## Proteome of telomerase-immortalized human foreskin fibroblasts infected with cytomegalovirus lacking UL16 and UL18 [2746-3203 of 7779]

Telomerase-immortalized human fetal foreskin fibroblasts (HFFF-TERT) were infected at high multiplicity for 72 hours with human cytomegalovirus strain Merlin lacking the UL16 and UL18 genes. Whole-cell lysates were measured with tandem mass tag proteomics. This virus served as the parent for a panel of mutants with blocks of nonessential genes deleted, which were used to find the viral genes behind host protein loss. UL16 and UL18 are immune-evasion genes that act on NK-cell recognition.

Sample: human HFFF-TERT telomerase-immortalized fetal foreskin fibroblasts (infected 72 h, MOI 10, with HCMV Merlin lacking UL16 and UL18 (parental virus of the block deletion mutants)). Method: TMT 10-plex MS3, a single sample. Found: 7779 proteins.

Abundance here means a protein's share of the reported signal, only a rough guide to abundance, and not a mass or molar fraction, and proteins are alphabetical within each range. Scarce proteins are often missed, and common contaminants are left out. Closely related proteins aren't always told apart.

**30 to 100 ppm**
ABHD10, Palmitoyl-protein thioesterase ABHD10, mitochondrial
ABHD16A, Phosphatidylserine lipase ABHD16A
ABI1, Abl interactor 1
ABI2, Abl interactor 2
ACAD11, Acyl-CoA dehydrogenase family member 11
ACOT2, Acyl-coenzyme A thioesterase 2, mitochondrial
ACP2, Lysosomal acid phosphatase
ACTR3B, Actin-related protein 3B
AFF4, AF4/FMR2 family member 4
AFG2B, ATPase family gene 2 protein homolog B
AGO4, Protein argonaute-4
AGRN, Agrin
AK4, Adenylate kinase 4, mitochondrial
AKAP17A, A-kinase anchor protein 17A
AKR1C1, Aldo-keto reductase family 1 member C1
ALAS1, 5-aminolevulinate synthase, non-specific, mitochondrial
ALCAM, CD166 antigen
ANKZF1, tRNA endonuclease ANKZF1
APC, Adenomatous polyposis coli protein
AQR, RNA helicase aquarius
ARFIP1, Arfaptin-1
ARHGAP18, Rho GTPase-activating protein 18
ARHGAP29, Rho GTPase-activating protein 29
ARHGAP31, Rho GTPase-activating protein 31
ARHGAP5, Rho GTPase-activating protein 5
ARHGEF17, Rho guanine nucleotide exchange factor 17
ARK2N, Protein ARK2N
ARL2, ADP-ribosylation factor-like protein 2
ARMC8, Armadillo repeat-containing protein 8
ARPC4, Actin-related protein 2/3 complex subunit 4
ARSB, Arylsulfatase B
ASAP2, Arf-GAP with SH3 domain, ANK repeat and PH domain-containing protein 2
ASPSCR1, Tether containing UBX domain for GLUT4
ATE1, Arginyl-tRNA--protein transferase 1
ATG2B, Autophagy-related protein 2 homolog B
ATL1, Atlastin-1
ATP5ME, ATP synthase F(0) complex subunit e, mitochondrial
AVEN, Cell death regulator Aven
B3GLCT, Beta-1,3-glucosyltransferase
BACH1, Transcription regulator protein BACH1
BAG1, BAG family molecular chaperone regulator 1
BAIAP2, BAR/IMD domain-containing adapter protein 2
BCAR1, Breast cancer anti-estrogen resistance protein 1
BCORL1, BCL-6 corepressor-like protein 1
BRD8, Bromodomain-containing protein 8
BSDC1, BSD domain-containing protein 1
C1orf52, UPF0690 protein C1orf52
CALCOCO2, Calcium-binding and coiled-coil domain-containing protein 2
CAND2, Cullin-associated NEDD8-dissociated protein 2
CAVIN2, Caveolae-associated protein 2
CBFB, Core-binding factor subunit beta
CBS, Cystathionine beta-synthase
CCDC86, Coiled-coil domain-containing protein 86
CCDC9, Coiled-coil domain-containing protein 9
CD55, Complement decay-accelerating factor
CD63, CD63 antigen
CD9, CD9 antigen
CDC23, Cell division cycle protein 23 homolog
CDK9, Cyclin-dependent kinase 9
CDR2, Cerebellar degeneration-related protein 2
CEMIP2, Cell surface hyaluronidase CEMIP2
CEP192, Centrosomal protein of 192 kDa
CHP1, Calcineurin B homologous protein 1
CLASP2, CLIP-associating protein 2
CLIC6, Chloride intracellular channel protein 6
CNPY2, Protein canopy homolog 2
COPS7A, COP9 signalosome complex subunit 7a
CORO2B, Coronin-2B
COX5B, Cytochrome c oxidase subunit 5B, mitochondrial
CPEB2, Cytoplasmic polyadenylation element-binding protein 2
CPQ, Carboxypeptidase Q
CRELD2, Protein disulfide isomerase CRELD2
CRNKL1, Crooked neck-like protein 1
CROCC, Rootletin
CRYAB, Alpha-crystallin B chain
CSNK1A1, Casein kinase I isoform alpha
CSTB, Cystatin-B
CSTF1, Cleavage stimulation factor subunit 1
CSTF2, Cleavage stimulation factor subunit 2
CTBP2, C-terminal-binding protein 2
CTNNA2, Catenin alpha-2
CUTA, Protein CutA
CZIB, CXXC motif containing zinc binding protein
DAPK3, Death-associated protein kinase 3
DARS2, Aspartate--tRNA ligase, mitochondrial
DAZAP1, DAZ-associated protein 1
DBR1, Lariat debranching enzyme
DCAF1, DDB1- and CUL4-associated factor 1
DCUN1D1, DCN1-like protein 1
DDOST, Dolichyl-diphosphooligosaccharide--protein glycosyltransferase 48 kDa subunit
DDX19A, ATP-dependent RNA helicase DDX19A
DDX28, Probable ATP-dependent RNA helicase DDX28
DDX31, ATP-dependent DNA helicase DDX31
DENND10, DENN domain-containing protein 10
DENND4C, DENN domain-containing protein 4C
DHX8, ATP-dependent RNA helicase DHX8
DIABLO, Diablo IAP-binding mitochondrial protein
DNAJC11, DnaJ homolog subfamily C member 11
DNPEP, Aspartyl aminopeptidase
DOHH, Deoxyhypusine hydroxylase
DPP4, Dipeptidyl peptidase 4
DRAP1, Dr1-associated corepressor
DTNA, Dystrobrevin alpha
DUS3L, tRNA-dihydrouridine(47) synthase [NAD(P)(+)]-like
DUT, Deoxyuridine 5'-triphosphate nucleotidohydrolase from Human cytomegalovirus
ECI1, Enoyl-CoA delta isomerase 1, mitochondrial
EDEM3, ER degradation-enhancing alpha-mannosidase-like protein 3
EDRF1, Erythroid differentiation-related factor 1
EIF2B5, Translation initiation factor eIF2B subunit epsilon
EIF4E2, Eukaryotic translation initiation factor 4E type 2
EIF4EBP1, Eukaryotic translation initiation factor 4E-binding protein 1
EMC8, ER membrane protein complex subunit 8
EML3, Echinoderm microtubule-associated protein-like 3
ENDOG, Endonuclease G, mitochondrial
ENY2, Transcription and mRNA export factor ENY2
EPB41L1, Band 4.1-like protein 1
ERAP2, Endoplasmic reticulum aminopeptidase 2
ERGIC3, Endoplasmic reticulum-Golgi intermediate compartment protein 3
EXOSC8, Exosome complex component RRP43
FAM91A1, Protein FAM91A1
FASTKD2, FAST kinase domain-containing protein 2, mitochondrial
FBXL18, F-box/LRR-repeat protein 18
FBXO22, F-box only protein 22
FGD1, FYVE, RhoGEF and PH domain-containing protein 1
FNDC3B, Fibronectin type III domain-containing protein 3B
GAA, Lysosomal alpha-glucosidase
GALE, UDP-glucose 4-epimerase
GAR1, H/ACA ribonucleoprotein complex subunit 1
GET4, Golgi to ER traffic protein 4 homolog
GFPT2, Glutamine--fructose-6-phosphate aminotransferase [isomerizing] 2
GGPS1, Geranylgeranyl pyrophosphate synthase
GHITM, Growth hormone-inducible transmembrane protein
GIT1, ARF GTPase-activating protein GIT1
GK, Glycerol kinase
gL, Envelope glycoprotein L from Human cytomegalovirus
GLYR1, Cytokine-like nuclear factor N-PAC
GNL3L, Guanine nucleotide-binding protein-like 3-like protein
GNPNAT1, Glucosamine 6-phosphate N-acetyltransferase
GTF2B, Transcription initiation factor IIB
GTF2E1, General transcription factor IIE subunit 1
GUF1, Translation factor GUF1, mitochondrial
GUK1, Guanylate kinase
H1-0, Histone H1.0
HCCS, Holocytochrome c-type synthase
HINT2, Adenosine 5'-monophosphoramidase HINT2
HMGCS1, Hydroxymethylglutaryl-CoA synthase, cytoplasmic
HMGN1, Non-histone chromosomal protein HMG-14
HMGN5, High mobility group nucleosome-binding domain-containing protein 5
HMOX1, Heme oxygenase 1
HOOK2, Protein Hook homolog 2
HSPB8, Heat shock protein beta-8
IBTK, Inhibitor of Bruton tyrosine kinase
IDH3G, Isocitrate dehydrogenase [NAD] subunit gamma, mitochondrial
IDI1, Isopentenyl-diphosphate Delta-isomerase 1
IKBKB, Inhibitor of nuclear factor kappa-B kinase subunit beta
IKBKG, NF-kappa-B essential modulator
IMPDH1, Inosine-5'-monophosphate dehydrogenase 1
INPP1, Inositol polyphosphate 1-phosphatase
INTS1, Integrator complex subunit 1
INTS13, Integrator complex subunit 13
INTS6, Integrator complex subunit 6
INTS9, Integrator complex subunit 9
IRAK4, Interleukin-1 receptor-associated kinase 4
IRF2BP1, Interferon regulatory factor 2-binding protein 1
IRS2, Insulin receptor substrate 2
ISY1, Pre-mRNA-splicing factor ISY1 homolog
ITGB5, Integrin beta-5
ITPA, Inosine triphosphate pyrophosphatase
ITPR1, Inositol 1,4,5-trisphosphate-gated calcium channel ITPR1
KATNB1, Katanin p80 WD40 repeat-containing subunit B1
KCMF1, E3 ubiquitin-protein ligase KCMF1
KDSR, 3-ketodihydrosphingosine reductase
KIF1A, Kinesin-like protein KIF1A
KIF3A, Kinesin-like protein KIF3A
KPNA4, Importin subunit alpha-3
LAMP1, Lysosome-associated membrane glycoprotein 1
LAMTOR2, Ragulator complex protein LAMTOR2
LAMTOR5, Ragulator complex protein LAMTOR5
LARP6, La-related protein 6
LEO1, RNA polymerase-associated protein LEO1
LIMCH1, LIM and calponin homology domains-containing protein 1
LLGL1, Lethal(2) giant larvae protein homolog 1
LRRC57, Leucine-rich repeat-containing protein 57
LRWD1, Leucine-rich repeat and WD repeat-containing protein 1
LSM1, U6 snRNA-associated Sm-like protein LSm1
LSM2, U6 snRNA-associated Sm-like protein LSm2
LSM7, U6 snRNA-associated Sm-like protein LSm7
LUC7L, Putative RNA-binding protein Luc7-like 1
LZIC, Protein LZIC
M6PR, Cation-dependent mannose-6-phosphate receptor
MALT1, Mucosa-associated lymphoid tissue lymphoma translocation protein 1
MAOA, Amine oxidase [flavin-containing] A
MAP3K4, Mitogen-activated protein kinase kinase kinase 4
MAPK7, Mitogen-activated protein kinase 7
MAPK8IP3, C-Jun-amino-terminal kinase-interacting protein 3
MARK2, Serine/threonine-protein kinase MARK2
MARK3, MAP/microtubule affinity-regulating kinase 3
MBNL1, Muscleblind-like protein 1
MCU, Calcium uniporter protein, mitochondrial
MEAK7, MTOR-associated protein MEAK7
MED17, Mediator of RNA polymerase II transcription subunit 17
MEPCE, 7SK snRNA methylphosphate capping enzyme
MINK1, Misshapen-like kinase 1
MIOS, GATOR2 complex protein MIOS
MMS19, MMS19 nucleotide excision repair protein homolog
MNAT1, CDK-activating kinase assembly factor MAT1
MPHOSPH10, U3 small nucleolar ribonucleoprotein protein MPP10
MRPL12, Large ribosomal subunit protein bL12m
MRPL16, Large ribosomal subunit protein uL16m
MRPL3, Large ribosomal subunit protein uL3m
MRPL37, Large ribosomal subunit protein mL37
MRPL41, Large ribosomal subunit protein mL41
MRPL46, Large ribosomal subunit protein mL46
MRPS18A, Large ribosomal subunit protein mL66
MRPS27, Small ribosomal subunit protein mS27
MRPS30, Large ribosomal subunit protein mL65
MRPS35, Small ribosomal subunit protein mS35
MSTO1, Protein misato homolog 1
MTERF3, Transcription termination factor 3, mitochondrial
MTPAP, Poly(A) RNA polymerase, mitochondrial
MVK, Mevalonate kinase
NAE1, NEDD8-activating enzyme E1 regulatory subunit
NAPRT, Nicotinate phosphoribosyltransferase
NAV1, Neuron navigator 1
NBN, Nibrin
NCAPD2, Condensin complex subunit 1
NCLN, BOS complex subunit NCLN
NCOR1, Nuclear receptor corepressor 1
NDUFA12, NADH dehydrogenase [ubiquinone] 1 alpha subcomplex subunit 12
NDUFA7, NADH dehydrogenase [ubiquinone] 1 alpha subcomplex subunit 7
NDUFS3, NADH dehydrogenase [ubiquinone] iron-sulfur protein 3, mitochondrial
NDUFS6, NADH dehydrogenase [ubiquinone] iron-sulfur protein 6, mitochondrial
NDUFS7, NADH dehydrogenase [ubiquinone] iron-sulfur protein 7, mitochondrial
NECAP2, Adaptin ear-binding coat-associated protein 2
NELFB, Negative elongation factor B
NELFCD, Negative elongation factor C/D
NHERF2, Na(+)/H(+) exchange regulatory cofactor NHE-RF2
NID2, Nidogen-2
NIPSNAP1, Protein NipSnap homolog 1
NOB1, RNA-binding protein NOB1
NR3C1, Glucocorticoid receptor
NRP1, Neuropilin-1
NSRP1, Nuclear speckle splicing regulatory protein 1
NT5C2, Cytosolic purine 5'-nucleotidase
NT5DC1, 5'-nucleotidase domain-containing protein 1
NUB1, NEDD8 ultimate buster 1
NUDCD3, NudC domain-containing protein 3
NUDT21, Cleavage and polyadenylation specificity factor subunit 5
NUMB, Protein numb homolog
NUP160, Nuclear pore complex protein Nup160
NUP62, Nuclear pore glycoprotein p62
OCIAD1, OCIA domain-containing protein 1
OSBP2, Oxysterol-binding protein 2
OTUB1, Ubiquitin thioesterase OTUB1
OTUD4, OTU domain-containing protein 4
PAXBP1, PAX3- and PAX7-binding protein 1
PDP1, [Pyruvate dehydrogenase [acetyl-transferring]]-phosphatase 1, mitochondrial
PFDN1, Prefoldin subunit 1
PGLS, 6-phosphogluconolactonase
PGRMC1, Membrane-associated progesterone receptor component 1
PHF5A, PHD finger-like domain-containing protein 5A
PHF6, PHD finger protein 6
PHKB, Phosphorylase b kinase regulatory subunit beta
PI4KB, Phosphatidylinositol 4-kinase beta
PIK3R1, Phosphatidylinositol 3-kinase regulatory subunit alpha
PIK3R2, Phosphatidylinositol 3-kinase regulatory subunit beta
PIN1, Peptidyl-prolyl cis-trans isomerase NIMA-interacting 1
PKN1, Serine/threonine-protein kinase N1
PLA2G4A, Cytosolic phospholipase A2
PLAT, Tissue-type plasminogen activator
PLCG2, 1-phosphatidylinositol 4,5-bisphosphate phosphodiesterase gamma-2
PMM1, Phosphomannomutase 1
PNPLA6, Patatin-like phospholipase domain-containing protein 6
PNPLA8, Calcium-independent phospholipase A2-gamma
PNPO, Pyridoxine-5'-phosphate oxidase
POGLUT1, Protein O-glucosyltransferase 1
POLR1B, DNA-directed RNA polymerase I subunit RPA2
POLR2D, DNA-directed RNA polymerase II subunit RPB4
POLR3B, DNA-directed RNA polymerase III subunit RPC2
PPIL2, RING-type E3 ubiquitin-protein ligase PPIL2
PPIL3, Peptidyl-prolyl cis-trans isomerase-like 3
PPM1F, Protein phosphatase 1F
PPP2R5A, Serine/threonine-protein phosphatase 2A 56 kDa regulatory subunit alpha isoform
PPP3CA, Protein phosphatase 3 catalytic subunit alpha
PPP6R1, Serine/threonine-protein phosphatase 6 regulatory subunit 1
PRCC, Proline-rich protein PRCC
PREPL, Prolyl endopeptidase-like
PRKAG1, 5'-AMP-activated protein kinase subunit gamma-1
PRKRA, Interferon-inducible double-stranded RNA-dependent protein kinase activator A
PRMT3, Protein arginine N-methyltransferase 3
PRPF38B, Pre-mRNA-splicing factor 38B
PRPH, Peripherin
PRPS1, Ribose-phosphate pyrophosphokinase 1
PSMD10, 26S proteasome non-ATPase regulatory subunit 10
PSME4, Proteasome activator complex subunit 4
PTGES2, Prostaglandin E synthase 2
PURB, Transcriptional regulator protein Pur-beta
PUS7, Pseudouridylate synthase 7 homolog
PVR, Poliovirus receptor
RAB1B, Ras-related protein Rab-1B
RAB32, Ras-related protein Rab-32
RAB34, Ras-related protein Rab-34
RABEPK, Rab9 effector protein with kelch motifs
RABGAP1, Rab GTPase-activating protein 1
RABL3, Rab-like protein 3
RAD23A, UV excision repair protein RAD23 homolog A
RALA, Ras-related protein Ral-A
RBM12B, RNA-binding protein 12B
RBM3, RNA-binding protein 3
RBM33, RNA-binding protein 33
RBM34, RNA-binding protein 34
RBM6, RNA-binding protein 6
RC3H1, Roquin-1
RCN3, Reticulocalbin-3
RECK, Reversion-inducing cysteine-rich protein with Kazal motifs
RELA, Transcription factor p65
RER1, Protein RER1
RFX1, MHC class II regulatory factor RFX1
RGS10, Regulator of G-protein signaling 10
RHOB, Rho-related GTP-binding protein RhoB
RIC8A, Chaperone Ric-8A
RICTOR, Rapamycin-insensitive companion of mTOR
RIOK3, Serine/threonine-protein kinase RIO3
RIPOR1, Rho family-interacting cell polarization regulator 1
RMND1, Required for meiotic nuclear division protein 1 homolog
RNF113A, E3 ubiquitin-protein ligase RNF113A
RNF14, E3 ubiquitin-protein ligase RNF14
RPA3, Replication protein A 14 kDa subunit
RPL22, Large ribosomal subunit protein eL22
RPL35, Large ribosomal subunit protein uL29
RPL36, Large ribosomal subunit protein eL36
RPL37, Large ribosomal subunit protein eL37
RPS29, Small ribosomal subunit protein uS14
RPS6KA3, Ribosomal protein S6 kinase alpha-3
RRAS, Ras-related protein R-Ras
RRM2, Ribonucleoside-diphosphate reductase subunit M2
RRP8, Ribosomal RNA-processing protein 8
RTN3, Reticulon-3
RWDD1, RWD domain-containing protein 1
S100A13, Protein S100-A13
SASS6, Spindle assembly abnormal protein 6 homolog
SCAF1, Splicing factor, arginine/serine-rich 19
SCAF11, Protein SCAF11
SCAMP4, Secretory carrier-associated membrane protein 4
SCCPDH, Saccharopine dehydrogenase-like oxidoreductase
SCRIB, Protein scribble homolog
SDE2, Splicing regulator SDE2
SENP3, Sentrin-specific protease 3
SEPHS1, Selenide, water dikinase 1
SEPTIN10, Septin-10
SEPTIN3, Neuronal-specific septin-3
SGO2, Shugoshin 2
SGSH, N-sulphoglucosamine sulphohydrolase
SH3GLB1, Endophilin-B1
SH3GLB2, Endophilin-B2
SHC1, SHC-transforming protein 1
SIAE, Sialate O-acetylesterase
SIK3, Serine/threonine-protein kinase SIK3
SLC16A3, Monocarboxylate transporter 4
SLC25A11, Mitochondrial 2-oxoglutarate/malate carrier protein
SLC25A31, ADP/ATP translocase 4
SLFN5, Schlafen family member 5
SLIRP, SRA stem-loop-interacting RNA-binding protein, mitochondrial
SMAP1, Stromal membrane-associated protein 1
SMARCAL1, SWI/SNF-related matrix-associated actin-dependent regulator of chromatin subfamily A-like protein 1
SNRNP40, U5 small nuclear ribonucleoprotein 40 kDa protein
SNX18, Sorting nexin-18
SNX8, Sorting nexin-8
SOS1, Son of sevenless homolog 1
SPG11, Spatacsin
SRP14, Signal recognition particle 14 kDa protein
SRP19, Signal recognition particle 19 kDa protein
SRPK1, SRSF protein kinase 1
SRSF6, Serine/arginine-rich splicing factor 6
STAG2, Cohesin subunit SA-2
STAM2, Signal transducing adapter molecule 2
STAMBP, STAM-binding protein
STK24, Serine/threonine-protein kinase 24
STK4, Serine/threonine-protein kinase 4
STX5, Syntaxin-5
STX7, Syntaxin-7
SUGP1, SURP and G-patch domain-containing protein 1
SUN1, SUN domain-containing protein 1
SUN2, SUN domain-containing protein 2
SYNPO, Synaptopodin
TAF4, Transcription initiation factor TFIID subunit 4
TAF6, Transcription initiation factor TFIID subunit 6
TAOK2, Serine/threonine-protein kinase TAO2
TAP2, Antigen peptide transporter 2
TASOR, Protein TASOR
TBC1D24, TBC1 domain family member 24
TBCK, TBC domain-containing protein kinase-like protein
TCEAL4, Transcription elongation factor A protein-like 4
TEX10, Testis-expressed protein 10
TGFBRAP1, Transforming growth factor-beta receptor-associated protein 1
THADA, tRNA (32-2'-O)-methyltransferase regulator THADA
THOC7, THO complex subunit 7
TICAM2, TIR domain-containing adapter molecule 2
TIGAR, Fructose-2,6-bisphosphatase TIGAR
TIMM21, Mitochondrial import inner membrane translocase subunit Tim21
TIMP3, Metalloproteinase inhibitor 3
TJAP1, Tight junction-associated protein 1
TM9SF2, Transmembrane 9 superfamily member 2
TMED5, Transmembrane emp24 domain-containing protein 5
TMEM131, Transmembrane protein 131
TMX1, Thioredoxin-related transmembrane protein 1
TMX2, Thioredoxin-related transmembrane protein 2
TNPO3, Transportin-3
TNRC6A, Trinucleotide repeat-containing gene 6A protein
TOMM5, Mitochondrial import receptor subunit TOM5 homolog
TOX4, TOX high mobility group box family member 4
TRIM21, E3 ubiquitin-protein ligase TRIM21
TRIM3, Tripartite motif-containing protein 3
TRIM32, E3 ubiquitin-protein ligase TRIM32
TRIM47, E3 ubiquitin-protein ligase TRIM47
TRM2, Tripartite terminase subunit 2 from Human cytomegalovirus
TRMT5, tRNA (guanine(37)-N(1))-methyltransferase
TRO, Trophinin
TRUB1, Pseudouridylate synthase TRUB1
TSPYL1, Testis-specific Y-encoded-like protein 1
TUBGCP2, Gamma-tubulin complex component 2
TUBGCP3, Gamma-tubulin complex component 3
TUT4, Terminal uridylyltransferase 4
TWF2, Twinfilin-2
UBE2Z, Ubiquitin-conjugating enzyme E2 Z
UBL4A, Ubiquitin-like protein 4A
UBLCP1, Ubiquitin-like domain-containing CTD phosphatase 1
UBQLN2, Ubiquilin-2
UCHL5, Ubiquitin carboxyl-terminal hydrolase isozyme L5
UCKL1, Uridine-cytidine kinase-like 1
UFC1, Ubiquitin-fold modifier-conjugating enzyme 1
UGGT2, UDP-glucose:glycoprotein glucosyltransferase 2
UL119/UL118, Viral Fc-gamma receptor-like protein UL119 from Human cytomegalovirus
UL150A, Uncharacterized protein UL150A from Human cytomegalovirus
UNC13B, Protein unc-13 homolog B
URI1, Unconventional prefoldin RPB5 interactor 1
USP25, Ubiquitin carboxyl-terminal hydrolase 25
UTP18, U3 small nucleolar RNA-associated protein 18 homolog
UTP4, U3 small nucleolar RNA-associated protein 4 homolog
VAV2, Guanine nucleotide exchange factor VAV2
VIRMA, Protein virilizer homolog
VPS26C, Vacuolar protein sorting-associated protein 26C
WASL, Actin nucleation-promoting factor WASL
WBP4, WW domain-binding protein 4
WDFY1, WD repeat and FYVE domain-containing protein 1
WDR36, WD repeat-containing protein 36
WDR48, WD repeat-containing protein 48
WIPI2, WD repeat domain phosphoinositide-interacting protein 2
XPO4, Exportin-4
XPOT, Exportin-T
XRCC4, DNA repair protein XRCC4
ZBTB21, Zinc finger and BTB domain-containing protein 21
ZC3H7B, Zinc finger CCCH domain-containing protein 7B
ZFPL1, Zinc finger protein-like 1
ZMYND8, MYND-type zinc finger-containing chromatin reader ZMYND8
ZNF326, DBIRD complex subunit ZNF326
ZNF800, Zinc finger protein 800
ZSWIM8, Zinc finger SWIM domain-containing protein 8